Title: Clostridioides difficile Transporter gate domain protein (CD630_05190)

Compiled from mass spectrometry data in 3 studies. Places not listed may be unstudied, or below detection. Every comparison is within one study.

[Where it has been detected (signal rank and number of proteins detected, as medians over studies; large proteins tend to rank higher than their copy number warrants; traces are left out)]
• cultured cells [#580 of 1600 (3 studies, 270 to 980)]
• cultured cells (Clostridioides difficile with Agathobacter rectalis) [#850 of 1700 (1 study)]

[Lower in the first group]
• co-culture with Agathobacter rectalis vs mono-culture [Clostridioides difficile 630 grown anaerobically in mGAM medium]: 1.8-fold (n=4)